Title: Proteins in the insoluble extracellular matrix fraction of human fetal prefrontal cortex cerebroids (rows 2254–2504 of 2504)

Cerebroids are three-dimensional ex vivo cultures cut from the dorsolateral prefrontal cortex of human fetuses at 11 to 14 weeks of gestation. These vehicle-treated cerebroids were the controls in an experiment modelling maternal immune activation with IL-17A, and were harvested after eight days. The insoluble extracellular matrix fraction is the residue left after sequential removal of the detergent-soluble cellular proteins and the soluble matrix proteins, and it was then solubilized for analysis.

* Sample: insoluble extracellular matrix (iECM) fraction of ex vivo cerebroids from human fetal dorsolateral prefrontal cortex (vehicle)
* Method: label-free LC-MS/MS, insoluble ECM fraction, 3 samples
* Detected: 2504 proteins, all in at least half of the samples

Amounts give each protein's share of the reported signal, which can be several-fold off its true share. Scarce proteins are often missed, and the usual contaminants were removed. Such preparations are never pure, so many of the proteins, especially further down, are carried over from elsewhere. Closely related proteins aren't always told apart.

rank	symbol	protein name	amount (ppm)	detected in
2254	PPP1CC	Serine/threonine-protein phosphatase	5.3	2/3
2255	PLCL1	Inactive phospholipase C-like protein 1	5.3	2/3
2256	TSC1	Hamartin	5.3	3/3
2257	FKBP15	Peptidylprolyl isomerase	5.3	2/3
2258	NAPB	Beta-soluble NSF attachment protein	5.3	3/3
2259	PABPC4	Polyadenylate-binding protein 4	5.3	2/3
2260	ERP44	Endoplasmic reticulum resident protein 44	5.2	2/3
2261	CEP41	Centrosomal protein of 41 kDa	5.2	3/3
2262	TRIM33	E3 ubiquitin-protein ligase TRIM33	5.2	3/3
2263	CRK	Adapter molecule crk	5.2	3/3
2264	MIA3	Transport and Golgi organization protein 1 homolog	5.2	3/3
2265	SMAP1	Stromal membrane-associated protein 1	5.2	3/3
2266	GALK1	Galactokinase	5.2	2/3
2267	CDH4	Cadherin-4	5.2	3/3
2268	PLRG1	Pleiotropic regulator 1	5.1	3/3
2269	EHMT1	Histone-lysine N-methyltransferase EHMT1	5.1	2/3
2270	EEF1B2	Elongation factor 1-beta	5	3/3
2271	PEDS1-UBE2V1	HCG2044781	5	2/3
2272	EIF2B2	Translation initiation factor eIF2B subunit beta	5	3/3
2273	LZIC	Protein LZIC	5	2/3
2274	POLR2E	DNA-directed RNA polymerases I, II, and III subunit RPABC1	4.9	3/3
2275	WNK1	Serine/threonine-protein kinase WNK1	4.9	3/3
2276	TM7SF2	Delta(14)-sterol reductase TM7SF2	4.9	3/3
2277	TIMM13	Mitochondrial import inner membrane translocase subunit Tim13	4.9	3/3
2278	RAE1	mRNA export factor RAE1	4.9	2/3
2279	TNKS1BP1	182 kDa tankyrase-1-binding protein	4.9	3/3
2280	CDK11B	Cyclin-dependent kinase 11B	4.9	3/3
2281	PRPSAP1	Phosphoribosyl pyrophosphate synthase-associated protein 1	4.9	2/3
2282	APP	Amyloid-beta precursor protein	4.9	3/3
2283	TIGAR	Fructose-2,6-bisphosphatase TIGAR	4.9	3/3
2284	DKC1	H/ACA ribonucleoprotein complex subunit DKC1	4.9	3/3
2285	ASAH1	Acid ceramidase	4.8	2/3
2286	GK	Glycerol kinase	4.8	3/3
2287	ANKRD17	Ankyrin repeat domain-containing protein 17	4.8	3/3
2288	HSDL2	Hydroxysteroid dehydrogenase-like protein 2	4.8	2/3
2289	TBC1D1	TBC1 domain family member 1	4.8	3/3
2290	AGL	Glycogen debranching enzyme	4.8	3/3
2291	CCDC22	Coiled-coil domain-containing protein 22	4.8	2/3
2292	ANP32A	Acidic leucine-rich nuclear phosphoprotein 32 family member A	4.7	2/3
2293	BRSK1	Serine/threonine-protein kinase BRSK1	4.7	3/3
2294	CELF3	CUGBP Elav-like family member 3	4.7	3/3
2295	PLBD2	Putative phospholipase B-like 2	4.7	2/3
2296	NANS	N-acetylneuraminate-9-phosphate synthase	4.7	2/3
2297	COPS8	COP9 signalosome complex subunit 8	4.7	2/3
2298	PC	Pyruvate carboxylase, mitochondrial	4.6	2/3
2299	RPRD1B	Regulation of nuclear pre-mRNA domain-containing protein 1B	4.6	3/3
2300	VPS4A	Vacuolar protein sorting-associated protein 4A	4.6	3/3
2301	YBX1	Y-box-binding protein 1	4.6	3/3
2302	LRRC1	Leucine-rich repeat-containing protein 1	4.6	3/3
2303	LMO1	Rhombotin-1	4.6	3/3
2304	GTF3C2	General transcription factor 3C polypeptide 2	4.6	3/3
2305	GALE	UDP-glucose 4-epimerase	4.5	2/3
2306	COA3	Cytochrome c oxidase assembly factor 3 homolog, mitochondrial	4.5	2/3
2307	SEC24A	Protein transport protein Sec24A	4.5	3/3
2308	BRSK2	Serine/threonine-protein kinase BRSK2	4.5	2/3
2309	INTS4	Integrator complex subunit 4	4.5	3/3
2310	ARHGAP5	Rho GTPase-activating protein 5	4.4	2/3
2311	MAP2K1	Dual specificity mitogen-activated protein kinase kinase 1	4.4	3/3
2312	PHF14	PHD finger protein 14	4.4	3/3
2313	SERBP1	SERPINE1 mRNA-binding protein 1	4.4	2/3
2314	BRI3BP	BRI3-binding protein	4.4	2/3
2315	PPIH	Peptidyl-prolyl cis-trans isomerase H	4.3	3/3
2316	SUGT1	Protein SGT1 homolog	4.3	3/3
2317	SNRPB2	U2 small nuclear ribonucleoprotein B''	4.3	3/3
2318	ADGRG1	Adhesion G-protein coupled receptor G1	4.3	2/3
2319	PIP4K2A	Phosphatidylinositol 5-phosphate 4-kinase type-2 alpha	4.3	2/3
2320	BPNT1	3'(2'),5'-bisphosphate nucleotidase 1	4.3	2/3
2321	RBM42	RNA-binding protein 42	4.2	2/3
2322	ICA1L	Islet cell autoantigen 1-like protein	4.2	2/3
2323	TIAL1	Nucleolysin TIAR	4.2	2/3
2324	PDE1C	Phosphodiesterase	4.2	2/3
2325	LAMTOR3	Ragulator complex protein LAMTOR3	4.1	2/3
2326	C2CD2L	Phospholipid transfer protein C2CD2L	4.1	3/3
2327	RPL34	Large ribosomal subunit protein eL34	4.1	2/3
2328	RPRD1A	Regulation of nuclear pre-mRNA domain-containing protein 1A	4.1	2/3
2329	ECI1	Enoyl-CoA delta isomerase 1, mitochondrial	4.1	2/3
2330	ABHD10	Palmitoyl-protein thioesterase ABHD10, mitochondrial	4	3/3
2331	RNPEP	Aminopeptidase B	4	2/3
2332	DCAF1	DDB1- and CUL4-associated factor 1	4	3/3
2333	PRPS2	Ribose-phosphate pyrophosphokinase 2	4	3/3
2334	ALDH1L2	Mitochondrial 10-formyltetrahydrofolate dehydrogenase	3.9	3/3
2335	AIP	AH receptor-interacting protein	3.8	2/3
2336	MTFR1L	Mitochondrial fission regulator 1-like	3.8	3/3
2337	DDX23	Probable ATP-dependent RNA helicase DDX23	3.8	3/3
2338	SCP2	Sterol carrier protein 2	3.8	3/3
2339	LSM8	U6 snRNA-associated Sm-like protein LSm8	3.8	3/3
2340	TKFC	Triokinase/FMN cyclase	3.7	3/3
2341	CACNB3	Voltage-dependent L-type calcium channel subunit beta-3	3.7	3/3
2342	APBB1	Amyloid-beta A4 precursor protein-binding family B member 1	3.7	2/3
2343	DDT	D-dopachrome decarboxylase	3.7	3/3
2344	IK	Protein Red	3.7	3/3
2345	TNC	Tenascin	3.7	2/3
2346	TPM4	Tropomyosin alpha-4 chain	3.7	2/3
2347	AK2	Adenylate kinase 2, mitochondrial	3.6	2/3
2348	ADSL	Adenylosuccinate lyase	3.6	2/3
2349	NUDCD1	NudC domain-containing protein 1	3.6	3/3
2350	SAMHD1	Deoxynucleoside triphosphate triphosphohydrolase SAMHD1	3.6	3/3
2351	TBCA	Tubulin-specific chaperone A	3.6	2/3
2352	GIPC1	PDZ domain-containing protein GIPC1	3.6	3/3
2353	THUMPD1	THUMP domain-containing protein 1	3.5	3/3
2354	WDR75	WD repeat-containing protein 75	3.5	2/3
2355	ZNF22	Zinc finger protein 22	3.5	2/3
2356	TJP1	Tight junction protein 1 (Zona occludens 1), isoform CRA_a	3.5	3/3
2357	DACH1	Dachshund homolog 1	3.5	3/3
2358	MTPN	Myotrophin	3.5	2/3
2359	BRIX1	Ribosome biogenesis protein BRX1 homolog	3.4	2/3
2360	H1-1	Histone H1.1	3.4	3/3
2361	RBBP5	Retinoblastoma-binding protein 5	3.4	2/3
2362	DHTKD1	2-oxoadipate dehydrogenase complex component E1	3.4	2/3
2363	SPIRE1	Protein spire homolog 1	3.4	2/3
2364	EIF2B5	Translation initiation factor eIF2B subunit epsilon	3.3	3/3
2365	MRPS22	Small ribosomal subunit protein mS22	3.3	2/3
2366	OSBPL6	Oxysterol-binding protein-related protein 6	3.3	2/3
2367	RABL6	Chromosome 9 open reading frame 86, isoform CRA_b	3.2	3/3
2368	ZYX	Zyxin	3.2	2/3
2369	DIABLO	Diablo IAP-binding mitochondrial protein	3.2	2/3
2370	TPP1	Tripeptidyl-peptidase 1	3.2	2/3
2371	NLN	Neurolysin, mitochondrial	3.2	3/3
2372	ARHGAP23	Rho GTPase-activating protein 23	3.2	2/3
2373	PQBP1	Polyglutamine-binding protein 1	3.2	2/3
2374	RBFOX2	RNA binding protein fox-1 homolog 2	3.2	2/3
2375	CHMP3	Charged multivesicular body protein 3	3.2	2/3
2376	AGFG1	Arf-GAP domain and FG repeat-containing protein 1	3.2	3/3
2377	RBM8A	RNA-binding protein 8A	3.2	3/3
2378	NDUFAB1	Acyl carrier protein, mitochondrial	3.2	2/3
2379	DCP1A	mRNA-decapping enzyme 1A	3.2	2/3
2380	CHMP2A	Charged multivesicular body protein 2a	3.2	3/3
2381	GABARAP	Gamma-aminobutyric acid receptor-associated protein	3.1	3/3
2382	PPM1G	Protein phosphatase 1G	3.1	2/3
2383	APPL1	DCC-interacting protein 13-alpha	3.1	2/3
2384	TMEM132A	Transmembrane protein 132A	3.1	3/3
2385	CC2D1A	Coiled-coil and C2 domain-containing protein 1A	3.1	3/3
2386	NUDCD2	NudC domain-containing protein 2	3.1	2/3
2387	B4DLN1	cDNA FLJ60124, highly similar to Mitochondrial dicarboxylate carrier	3	2/3
2388	VPS33A	Vacuolar protein sorting-associated protein 33A	2.9	3/3
2389	HEBP2	Heme-binding protein 2	2.9	2/3
2390	DAZAP1	DAZ-associated protein 1	2.9	2/3
2391	HLA-A	HLA class I histocompatibility antigen, A alpha chain	2.9	3/3
2392	TIA1	Cytotoxic granule associated RNA binding protein TIA1	2.9	2/3
2393	NTM	Neurotrimin	2.9	3/3
2394	UQCRH	Cytochrome b-c1 complex subunit 6, mitochondrial	2.9	2/3
2395	TRNT1	CCA tRNA nucleotidyltransferase 1, mitochondrial	2.9	3/3
2396	SELENOH	Selenoprotein H	2.9	2/3
2397	RBM15	RNA-binding protein 15	2.9	2/3
2398	SF3B6	Splicing factor 3B subunit 6	2.9	3/3
2399	IAH1	Isoamyl acetate-hydrolyzing esterase 1 homolog	2.9	2/3
2400	GNPAT	Dihydroxyacetone phosphate acyltransferase	2.9	2/3
2401	TERF2	Telomeric repeat-binding factor 2	2.8	2/3
2402	NAPRT	Nicotinate phosphoribosyltransferase	2.8	2/3
2403	CGGBP1	CGG triplet repeat-binding protein 1	2.8	2/3
2404	POU3F3	POU domain, class 3, transcription factor 3	2.8	3/3
2405	MCTS1	Malignant T-cell-amplified sequence 1	2.8	2/3
2406	ALDH4A1	Delta-1-pyrroline-5-carboxylate dehydrogenase, mitochondrial	2.8	3/3
2407	ENAH	Protein enabled homolog	2.7	3/3
2408	RPL30	Large ribosomal subunit protein eL30	2.7	2/3
2409	CNRIP1	CB1 cannabinoid receptor-interacting protein 1	2.7	2/3
2410	CD2BP2	CD2 antigen cytoplasmic tail-binding protein 2	2.7	3/3
2411	FYTTD1	UAP56-interacting factor	2.7	2/3
2412	SLC16A1	Monocarboxylate transporter 1	2.7	2/3
2413	CAB39L	Calcium-binding protein 39-like	2.7	2/3
2414	EXOSC6	Exosome complex component MTR3	2.7	2/3
2415	ACOX3	Peroxisomal acyl-coenzyme A oxidase 3	2.6	2/3
2416	BIN1	Myc box-dependent-interacting protein 1	2.6	2/3
2417	HEATR6	HEAT repeat-containing protein 6	2.6	3/3
2418	NRCAM	Neuronal cell adhesion molecule	2.6	3/3
2419	CUTA	Protein CutA	2.5	2/3
2420	LIMA1	LIM domain and actin-binding protein 1	2.5	3/3
2421	ZNF638	Zinc finger protein 638	2.5	2/3
2422	ZMIZ1	Zinc finger MIZ domain-containing protein 1	2.5	2/3
2423	HERC4	Probable E3 ubiquitin-protein ligase HERC4	2.5	2/3
2424	EPN3	Epsin-3	2.5	2/3
2425	NCCRP1	F-box only protein 50	2.5	2/3
2426	NTPCR	Cancer-related nucleoside-triphosphatase	2.5	2/3
2427	THOP1	Thimet oligopeptidase	2.4	3/3
2428	VCAN	Versican core protein	2.4	2/3
2429	LASP1	LIM and SH3 domain protein 1	2.4	2/3
2430	IRF2BP1	Interferon regulatory factor 2-binding protein 1	2.4	2/3
2431	CZIB	CXXC motif containing zinc binding protein	2.4	2/3
2432	DHX36	ATP-dependent DNA/RNA helicase DHX36	2.4	2/3
2433	PMPCB	Mitochondrial-processing peptidase subunit beta	2.3	2/3
2434	UBR5	E3 ubiquitin-protein ligase UBR5	2.3	3/3
2435	SPIN1	Spindlin-1	2.3	2/3
2436	SDR39U1	Epimerase family protein SDR39U1	2.3	2/3
2437	ZFP62	Zinc finger protein 62 homolog	2.3	2/3
2438	H3-3A	Histone H3.3	2.3	2/3
2439	RFC4	Replication factor C subunit 4	2.3	2/3
2440	TLE5	TLE family member 5	2.2	3/3
2441	CHCHD6	MICOS complex subunit	2.2	2/3
2442	FDXR	NADPH:adrenodoxin oxidoreductase, mitochondrial	2.2	2/3
2443	DNAJC7	DnaJ homolog subfamily C member 7	2.2	2/3
2444	CD276	CD276 antigen	2.2	2/3
2445	MOCS3	Adenylyltransferase and sulfurtransferase MOCS3	2.1	2/3
2446	SLTM	SAFB-like transcription modulator	2.1	2/3
2447	TMOD3	Tropomodulin-3	2	2/3
2448	NUCB2	Nucleobindin 2, isoform CRA_b	2	2/3
2449	SH3BGRL	Adapter SH3BGRL	1.9	2/3
2450	SRPK2	SRSF protein kinase 2	1.9	2/3
2451	GOLGA3	Golgin subfamily A member 3	1.9	2/3
2452	ACBD6	Acyl-CoA-binding domain-containing protein 6	1.8	3/3
2453	LRRC20	Leucine-rich repeat-containing protein 20	1.8	2/3
2454	DHX16	Pre-mRNA-splicing factor ATP-dependent RNA helicase DHX16	1.8	2/3
2455	HOOK3	Protein Hook homolog 3	1.8	2/3
2456	GTF3C5	General transcription factor 3C polypeptide 5	1.8	2/3
2457	SH2B1	SH2B adapter protein 1	1.8	2/3
2458	CSNK2B	Casein kinase II subunit beta	1.7	2/3
2459	BLVRB	Flavin reductase (NADPH)	1.7	2/3
2460	PPM1A	Protein phosphatase 1A	1.7	2/3
2461	PPP1R10	Serine/threonine-protein phosphatase 1 regulatory subunit 10	1.7	2/3
2462	SNX15	Sorting nexin-15	1.6	2/3
2463	DCPS	m7GpppX diphosphatase	1.6	2/3
2464	IVL	Involucrin	1.6	2/3
2465	SRSF5	Serine/arginine-rich splicing factor 5	1.5	2/3
2466	ILKAP	Integrin-linked kinase-associated serine/threonine phosphatase 2C	1.5	2/3
2467	ZMYND8	MYND-type zinc finger-containing chromatin reader ZMYND8	1.5	3/3
2468	OGFR	Opioid growth factor receptor	1.5	2/3
2469	MYL6B	Myosin light chain 6B	1.4	2/3
2470	CHORDC1	Cysteine and histidine-rich domain-containing protein 1	1.4	2/3
2471	SF3A2	Splicing factor 3A subunit 2	1.4	2/3
2472	SEC23B	Protein transport protein Sec23B	1.4	2/3
2473	FBLL1	RNA 2'-O-methyltransferase FBLL1	1.4	2/3
2474	NSFL1C	NSFL1 cofactor p47	1.4	2/3
2475	RBM3	RNA-binding protein 3	1.4	2/3
2476	GSTA4	Glutathione S-transferase A4	1.3	2/3
2477	UBL4A	Ubiquitin-like protein 4A	1.3	2/3
2478	NDUFA6	NADH dehydrogenase [ubiquinone] 1 alpha subcomplex subunit 6	1.3	2/3
2479	GOLGA4	Golgin subfamily A member 4	1.3	2/3
2480	UTP14A	U3 small nucleolar RNA-associated protein 14 homolog A	1.3	2/3
2481	NFYC	Nuclear transcription factor Y subunit gamma	1.3	2/3
2482	CDK16	Cyclin-dependent kinase 16	1.2	2/3
2483	KSR1	Kinase suppressor of Ras 1	1.2	2/3
2484	FUCA1	Tissue alpha-L-fucosidase	1.2	2/3
2485	WARS1	Tryptophan--tRNA ligase, cytoplasmic	1.1	2/3
2486	NUDT1	Oxidized purine nucleoside triphosphate hydrolase	1.1	2/3
2487	SH3GL2	Endophilin-A1	1.1	2/3
2488	RAD50	DNA repair protein RAD50	1.1	2/3
2489	TCEAL5	Transcription elongation factor A protein-like 5	1	2/3
2490	F8W031	DUF3456 domain-containing protein	1	2/3
2491	PRPF38A	Pre-mRNA-splicing factor 38A	1	2/3
2492	LSM12	Protein LSM12	0.98	2/3
2493	STARD9	StAR-related lipid transfer protein 9	0.95	2/3
2494	MRPL13	Large ribosomal subunit protein uL13m	0.93	2/3
2495	MYO9B	Unconventional myosin-IXb	0.87	2/3
2496	MLST8	Target of rapamycin complex subunit LST8	0.83	2/3
2497	S100A14	Protein S100-A14	0.75	2/3
2498	CHTOP	Chromatin target of PRMT1 protein	0.6	2/3
2499	RDH13	Retinol dehydrogenase 13	0.54	2/3
2500	TMSB4X	Thymosin beta-4	0.45	2/3
2501	ERP29	Endoplasmic reticulum resident protein 29	0.44	2/3
2502	SUPT5H	Transcription elongation factor SPT5	0.43	2/3
2503	RBM26	RNA-binding protein 26	0.24	2/3
2504	UTP4	U3 small nucleolar RNA-associated protein 4 homolog	0.069	2/3